Title: WDFY4 (WD repeat- and FYVE domain-containing protein 4), Homo sapiens [Q6ZS81]

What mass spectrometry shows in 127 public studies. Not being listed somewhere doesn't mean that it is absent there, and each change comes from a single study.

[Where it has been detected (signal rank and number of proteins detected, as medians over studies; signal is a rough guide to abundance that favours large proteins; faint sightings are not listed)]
• OCI-Ly1 cells; rank 190 of 7900 (1 study)
• THP-1 macrophages (Homo sapiens with Vaccinia virus); rank 180 of 7200 (1 study)
• monocyte-derived dendritic cells; rank 140 of 2100 (1 study)
• TEX cells; rank 310 of 6800 (1 study)
• RC-K8 cells; rank 330 of 7800 (1 study)
• B cells; rank 370 of 4400 (2 studies, 270 to 470)
• lymphoblastoid cells; rank 430 of 3600 (2 studies, 120 to 740)
• Burkitt lymphoma tumor; rank 750 of 4900 (1 study)
• naive B cells; rank 660 of 3300 (2 studies, 630 to 700)
• THP-1 macrophages; rank 870 of 5200 (8 studies, middle half 640 to 1800)
• peripheral blood mononuclear cells; rank 1000 of 5900 (3 studies, 290 to 1200)
• pleura; rank 1100 of 5500 (1 study)
• iPSC-derived microglia; rank 1300 of 6500 (3 studies, 410 to 1900)
• chronic lymphocytic leukemia cells; rank 1100 of 4000 (2 studies, 1000 to 1200)
• monocyte-derived macrophages; rank 1300 of 5000 (8 studies, middle half 940 to 2800)
• monocyte-derived mature dendritic cells; rank 1200 of 3900 (1 study)
• monocyte-derived mature dendritic cells (Homo sapiens with Human alphaherpesvirus 2); rank 1200 of 3900 (1 study)
• JeKo-1 cells; rank 1400 of 5500 (1 study)
• melanoma; rank 1600 of 7300 (1 study)
• KG-1 cells; rank 1500 of 6000 (1 study)
• OCI-AML2 cells; rank 1400 of 5200 (2 studies, 1300 to 1600)
• monocyte-derived mature dendritic cells (Homo sapiens with Human alphaherpesvirus 1); rank 1200 of 3900 (1 study)
• KBM-7 cells; rank 1800 of 7500 (1 study)
• SD-1 cells; rank 1600 of 5700 (1 study)
• thyroid gland; rank 1300 of 4000 (1 study)
• macrophages; rank 1300 of 3600 (2 studies, 1000 to 1500)
• OCI-AML5 cells; rank 1600 of 5900 (1 study)
• RS4;11 cells; rank 1700 of 5800 (1 study)
• Mono-Mac-6 cells; rank 1700 of 6000 (1 study)
• tonsil; rank 1500 of 5000 (1 study)
• iPSC-derived macrophages; rank 1500 of 4500 (4 studies, 630 to 2400)
• microglia; rank 1900 of 7200 (1 study)
• mature monocyte-derived dendritic cells; rank 1400 of 3800 (1 study)
• T2 cells; rank 1600 of 4700 (1 study)
• ME-1 cells; rank 1800 of 5800 (1 study)
• SKM-1 cells; rank 1900 of 6000 (1 study)
• mature monocyte-derived dendritic cells (Homo sapiens with human herpesvirus 2); rank 1600 of 3800 (1 study)
• mature monocyte-derived dendritic cells (Homo sapiens with human herpesvirus 1); rank 1500 of 3800 (1 study)
• HL-60 cells; rank 1900 of 5500 (4 studies, 1400 to 2800)
• Ramos cells; rank 1900 of 5500 (4 studies, 1400 to 2300)
• U1 cells (Homo sapiens with Human immunodeficiency virus 1); rank 2000 of 6400 (1 study)
• THP-1 cells; rank 1900 of 5500 (14 studies, middle half 1100 to 2900)
• MOLM-13 cells; rank 2000 of 5800 (3 studies, 1900 to 3700)
• NB4 cells; rank 1800 of 4900 (2 studies, 1700 to 2000)
• NALM-6 cells; rank 2400 of 8100 (1 study)
• MM6 cells; rank 2000 of 5900 (1 study)
• THP-1 cells (Homo sapiens with Mycobacterium marinum); rank 1500 of 3100 (1 study)
• EOL-1 cells; rank 2100 of 5900 (1 study)
• U937 cells; rank 2100 of 5800 (5 studies, 1600 to 3100)
• CD34+ hematopoietic stem/progenitor cells; rank 2500 of 7000 (1 study)
• peripheral blood leukocytes; rank 1900 of 4100 (1 study)
• THP-1 cells (Homo sapiens with Semliki Forest virus); rank 2100 of 4900 (1 study)
• SIG-M5 cells; rank 2300 of 5800 (1 study)
• OCI-AML3 cells; rank 2000 of 4300 (3 studies, 1900 to 2200)
• blood neutrophils; rank 1900 of 4000 (6 studies, 1000 to 2600)
• PLB-985 cells; rank 2400 of 5900 (1 study)
• AML blasts; rank 2300 of 5800 (2 studies, 1400 to 3300)
• HMy2.C1R cells; rank 2700 of 7700 (1 study)
• bronchoalveolar lavage fluid; rank 2100 of 4600 (1 study)
• intermediate monocytes; rank 2000 of 4100 (1 study)
• ML-2 cells; rank 2500 of 5800 (1 study)
• monocytes (Homo sapiens with Zika virus); rank 1700 of 2800 (1 study)
• neutrophils; rank 1800 of 3100 (4 studies, 1200 to 2800)
• breast tumor; rank 2700 of 6700 (1 study)
• monocytes; rank 1900 of 2800 (1 study)
• Kasumi-1 cells; rank 2400 of 4500 (3 studies, 1700 to 2500)
• MV4-11 cells; rank 3200 of 7000 (4 studies, 1700 to 4100)
• peripheral blood leukemia cells; rank 2900 of 5600 (3 studies, 2800 to 3000)
• peripheral blood AML blasts; rank 2900 of 5500 (1 study)
• SEM cells; rank 3600 of 8100 (1 study)
• AML cells; rank 3200 of 6000 (3 studies, 2700 to 4400)
• colon mucosa; rank 2900 of 4900 (1 study)
• lung; rank 4300 of 9800 (2 studies, 4200 to 4400)
• leukemic stem/progenitor cells; rank 4000 of 7800 (1 study)
• K562 cells; rank 3700 of 7000 (3 studies, 1900 to 4800)
• pancreatic tumor; rank 4200 of 8200 (2 studies, 3400 to 5000)
• head and neck squamous cell carcinoma tumor; rank 4600 of 9200 (1 study)
• mobilized peripheral blood CD34+ cells; rank 4700 of 8300 (1 study)
• mesenchymal stem cells; rank 4800 of 7500 (1 study)
• thoracic aorta; rank 4800 of 6800 (1 study)

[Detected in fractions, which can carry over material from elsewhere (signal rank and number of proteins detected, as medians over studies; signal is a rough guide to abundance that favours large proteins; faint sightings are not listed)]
• P493-6 cells, membranes; rank 660 of 2700 (1 study)

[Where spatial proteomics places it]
• nucleus (UniProt gives early endosome and endoplasmic reticulum); NCI-H2009 cells, THP-1 cells
• cytosol (UniProt gives early endosome and endoplasmic reticulum); NCI-H727 cells

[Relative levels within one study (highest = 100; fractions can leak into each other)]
• haematopoietic and lymphoid cancer cell lines 100, thyroid cancer cells 21, bone cancer cell lines 9, central nervous system cancer cell lines 7, down to soft tissue cancer cell lines 6
• Kupffer cells 100
• EBV B lymphoblastoid cells cell surface 100, BEL-1 cells cell surface 53, BV-173 cells cell surface 39, KOPN-8 cells cell surface 35, down to RS4;11 cells cell surface 12
• KG-1 cells 100, OCI-AML2 cells 93, SD-1 cells 90, Mono-Mac-6 cells 84, down to SET-2 cells 3
• CCRF-SB cells 100, COG-LL-356h cells 99, 380 cells 73, MN-60 cells 72, down to A3 cells 9

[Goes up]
• doxycycline-induced EWSR1-ERG knockdown vs untreated — human CHLA-25 Ewing sarcoma cells with doxycycline-inducible EWSR1-ERG shRNA — 1.6-fold (n=3)
• M1 macrophages vs monocytes — monocyte-derived myeloid cells from healthy human blood donors vs monocytes from healthy human blood donors — 4.6-fold (n=3)
• M2 macrophages vs monocytes — monocyte-derived myeloid cells from healthy human blood donors vs monocytes from healthy human blood donors — 4.7-fold (n=3)
• PMA-differentiated M0 macrophages vs undifferentiated THP-1 monocytes — PMA-differentiated human THP-1 macrophages vs human THP-1 cells — 3.9-fold (n=3)
• prostratin vs untreated — human U1 promonocytic cells latently infected with HIV-1 — 1.5-fold (n=3)

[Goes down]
• EBV infection (4 days) vs uninfected — primary B cells isolated from human peripheral blood and cultured — 1.3-fold (n=3)
• EBV infection (7 days) vs uninfected — primary B cells isolated from human peripheral blood and cultured — 1.5-fold (n=3)
• EBV infection (14 days) vs uninfected — primary B cells isolated from human peripheral blood and cultured — 1.8-fold (n=3)
• EBV infection (28 days) vs uninfected — primary B cells isolated from human peripheral blood and cultured — 2.1-fold (n=3)
• CAF-induced MDSC vs immature dendritic cells — monocyte-derived myeloid cells from healthy human blood donors — 2-fold (n=3)
• DOT1L inhibitor plus EZH2 inhibitor vs DMSO — human OCI-Ly18 diffuse large B cell lymphoma cells — 1.7-fold (n=4)

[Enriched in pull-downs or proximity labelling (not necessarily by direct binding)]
• modified AMANZI A RNA pull-down vs sense control RNA pull-down — RNA pull-downs from nuclear extract of human cultured cells — quantified only in AMANZI A modified (n=3)
• unmodified AMANZI A RNA pull-down vs sense control RNA pull-down — RNA pull-downs from nuclear extract of human cultured cells — quantified only in AMANZI A unmodified (n=3)
• surface biotinylation pull-down vs non-biotinylated control — KMT2A-rearranged B-cell precursor acute lymphoblastic leukemia patient-derived xenograft cells isolated from spleens of NSG mice — 12-fold (n=11)

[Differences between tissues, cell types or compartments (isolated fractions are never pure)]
• immune-enriched vs tumor-enriched cellular neighborhood — archival FFPE triple-negative breast cancer tissue, laser-microdissected cellular neighborhoods — quantified only in immune-enriched (n=4)
• RS4;11 B-ALL cells vs EBV B lymphoblastoid cells — Homo sapiens cell surface — 6.9-fold lower (n=3)

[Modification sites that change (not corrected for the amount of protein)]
• S2200 phosphorylation (Q6ZS81): 30 min anti-IgM stimulation vs unstimulated, both with DMSO solvent — human BL-2 Burkitt lymphoma cells — 2.2-fold higher (n=2)
• T533 phosphorylation (Q6ZS81): 30 min anti-IgM stimulation vs unstimulated, both with DMSO solvent — human BL-2 Burkitt lymphoma cells — 1.6-fold higher (n=2)